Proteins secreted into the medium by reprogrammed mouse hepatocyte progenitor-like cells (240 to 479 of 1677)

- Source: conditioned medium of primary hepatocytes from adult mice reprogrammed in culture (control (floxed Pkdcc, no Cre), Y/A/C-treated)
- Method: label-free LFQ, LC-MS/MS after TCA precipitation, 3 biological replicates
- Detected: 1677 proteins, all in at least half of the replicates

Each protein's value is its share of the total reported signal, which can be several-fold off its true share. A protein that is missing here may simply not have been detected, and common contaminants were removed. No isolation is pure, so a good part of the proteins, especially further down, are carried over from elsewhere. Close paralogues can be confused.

| gene name | amount (%) |
| --- | --- |
| Gdi2 | 0.033 |
| Ecm1 | 0.033 |
| Selenbp1/Selenbp2 | 0.033 |
| B4gat1 | 0.033 |
| Snx4 | 0.032 |
| Mmp2 | 0.032 |
| Prdx4 | 0.031 |
| Egfr | 0.031 |
| Sdcbp | 0.031 |
| Creg1 | 0.031 |
| Neo1 | 0.031 |
| Fabp5 | 0.03 |
| Ctsz | 0.03 |
| Fasn | 0.03 |
| Ppp1ca | 0.03 |
| Manba | 0.029 |
| Golm1 | 0.029 |
| Csf1 | 0.029 |
| Nhlrc3 | 0.029 |
| Plat | 0.029 |
| Idh2 | 0.029 |
| Vnn1 | 0.029 |
| Calm1 | 0.029 |
| Aldob | 0.028 |
| Eif4a1 | 0.028 |
| Hspe1 | 0.028 |
| Mmp19 | 0.028 |
| Lcp1 | 0.027 |
| Efemp2 | 0.027 |
| Hsp90b1 | 0.027 |
| Jag1 | 0.027 |
| Igfbp5 | 0.027 |
| Ces2e | 0.026 |
| Plec | 0.026 |
| Plod3 | 0.026 |
| Rpsa | 0.025 |
| St3gal1 | 0.025 |
| Timp1 | 0.025 |
| Gns | 0.025 |
| Cat | 0.025 |
| Cfl1 | 0.025 |
| Hgfac | 0.025 |
| Tln1 | 0.025 |
| Rnh1 | 0.024 |
| Clstn2 | 0.024 |
| Calr | 0.024 |
| Ncl | 0.024 |
| Minpp1 | 0.024 |
| Rps3 | 0.024 |
| Icam1 | 0.024 |
| Lect2 | 0.024 |
| Sars1 | 0.024 |
| Kpnb1 | 0.023 |
| Mif | 0.023 |
| Lgmn | 0.023 |
| Galnt2 | 0.023 |
| Vcl | 0.023 |
| Hspa4 | 0.023 |
| Lgals3 | 0.023 |
| Cyb5a | 0.023 |
| Idh1 | 0.023 |
| Cd81 | 0.023 |
| Uap1l1 | 0.022 |
| Gsta1 | 0.022 |
| Txnrd1 | 0.022 |
| Macroh2a1 | 0.022 |
| Pla2g7 | 0.022 |
| Asah1 | 0.022 |
| Dpysl2 | 0.022 |
| Prex2 | 0.022 |
| Tpi1 | 0.022 |
| Prdx2 | 0.022 |
| Slc3a2 | 0.022 |
| Mmp12 | 0.022 |
| Acadl | 0.022 |
| Fam20c | 0.022 |
| Vldlr | 0.022 |
| Ltbp2 | 0.021 |
| Me1 | 0.021 |
| Rack1 | 0.021 |
| Gpnmb | 0.021 |
| Ahcy | 0.021 |
| Hyal1 | 0.02 |
| Hnrnpu | 0.02 |
| Cct6a | 0.02 |
| Actr3 | 0.02 |
| Myl12a | 0.02 |
| Set | 0.02 |
| Lmnb1 | 0.02 |
| Arpc2 | 0.02 |
| Tubb5 | 0.02 |
| Cyb5r3 | 0.02 |
| C4bpa | 0.02 |
| Prdx5 | 0.019 |
| Plbd2 | 0.019 |
| Cstb | 0.019 |
| Iqgap1 | 0.019 |
| Serpina10 | 0.019 |
| Psmd11 | 0.019 |
| Sema3f | 0.019 |
| Ces1 | 0.019 |
| Park7 | 0.019 |
| Adam17 | 0.019 |
| Hnrnpk | 0.019 |
| Gusb | 0.019 |
| Ywhag | 0.019 |
| Serpine2 | 0.019 |
| Nars1 | 0.018 |
| Btd | 0.018 |
| Kcp | 0.018 |
| Ccl2 | 0.018 |
| Gsr | 0.018 |
| Rnaset2 | 0.018 |
| Ddx39b | 0.018 |
| Ephx1 | 0.018 |
| Hspd1 | 0.018 |
| Ahnak | 0.017 |
| Atp5f1a | 0.017 |
| Cct3 | 0.017 |
| Pgm1 | 0.017 |
| Aldh2 | 0.017 |
| Hyou1 | 0.017 |
| Trim56 | 0.017 |
| Cct5 | 0.017 |
| Pnp | 0.017 |
| Htra1 | 0.017 |
| Rps4x | 0.017 |
| Vat1 | 0.017 |
| Gnb2 | 0.017 |
| Clic1 | 0.017 |
| Hexa | 0.017 |
| Hnrnpa2b1 | 0.017 |
| Mdh1 | 0.017 |
| Psat1 | 0.016 |
| Tpp1 | 0.016 |
| Uxs1 | 0.016 |
| Anxa5 | 0.016 |
| Dipk2a | 0.016 |
| Got1 | 0.016 |
| Txn | 0.016 |
| Gsto1 | 0.016 |
| Taldo1 | 0.016 |
| Acly | 0.016 |
| Arhgdia | 0.016 |
| Tcp1 | 0.016 |
| Hnrnpd | 0.016 |
| Cbs | 0.015 |
| Vcan | 0.015 |
| Timp3 | 0.015 |
| Cbr1 | 0.015 |
| Cct8 | 0.015 |
| Cand1 | 0.015 |
| Alcam | 0.015 |
| Ywhaq | 0.015 |
| Ugp2 | 0.015 |
| Loxl2 | 0.015 |
| Lta4h | 0.015 |
| Lamp2 | 0.015 |
| Gsta4 | 0.015 |
| Adk | 0.015 |
| Cap1 | 0.014 |
| Prdx3 | 0.014 |
| Copa | 0.014 |
| Actr2 | 0.014 |
| Cct4 | 0.014 |
| Pdia4 | 0.014 |
| Glb1 | 0.014 |
| Ran | 0.014 |
| Vps35 | 0.014 |
| Pa2g4 | 0.014 |
| Glo1 | 0.014 |
| Ptprf | 0.014 |
| Ces1b | 0.014 |
| Tsku | 0.014 |
| Oplah | 0.014 |
| Sema4b | 0.014 |
| Npm1 | 0.014 |
| Ppt1 | 0.014 |
| Dstn | 0.014 |
| Hspa9 | 0.014 |
| Man2b2 | 0.014 |
| Pls3 | 0.013 |
| Aifm1 | 0.013 |
| Aco2 | 0.013 |
| Atp6v1a | 0.013 |
| Psme1 | 0.013 |
| Rplp0 | 0.013 |
| Rps9 | 0.013 |
| Fth1 | 0.013 |
| Trim28 | 0.013 |
| Hnrnpf | 0.013 |
| Proc | 0.013 |
| Hnrnpa3 | 0.013 |
| B4galt5 | 0.013 |
| Cps1 | 0.013 |
| Lap3 | 0.013 |
| Dctn2 | 0.013 |
| Acaa2 | 0.013 |
| Psmd2 | 0.013 |
| Gss | 0.013 |
| Atic | 0.013 |
| Rps2 | 0.013 |
| Adh5 | 0.013 |
| Plxnb2 | 0.013 |
| Iars1 | 0.013 |
| Ctnna1 | 0.013 |
| Nono | 0.013 |
| Sorbs2 | 0.013 |
| Acot1 | 0.013 |
| Rars1 | 0.012 |
| Akr1c13 | 0.012 |
| Naglu | 0.012 |
| Asl | 0.012 |
| Psma6 | 0.012 |
| Ptbp1 | 0.012 |
| Ddr1 | 0.012 |
| Extl2 | 0.012 |
| Cct7 | 0.012 |
| Ugdh | 0.012 |
| Sgsh | 0.012 |
| Npepps | 0.012 |
| Olfml2a | 0.012 |
| Hspa13 | 0.012 |
| Dars1 | 0.012 |
| Psma1 | 0.012 |
| Eprs1 | 0.012 |
| Epdr1 | 0.012 |
| Mtap | 0.012 |
| Phgdh | 0.012 |
| Ptprg | 0.012 |
| Stc2 | 0.012 |
| Serpini1 | 0.012 |
| Txndc5 | 0.012 |
| Aga | 0.011 |
| Anxa2 | 0.011 |
| Mbtps1 | 0.011 |
| Sptbn1 | 0.011 |
| Dsc2 | 0.011 |
| Ggta1 | 0.011 |
| Hnrnpc | 0.011 |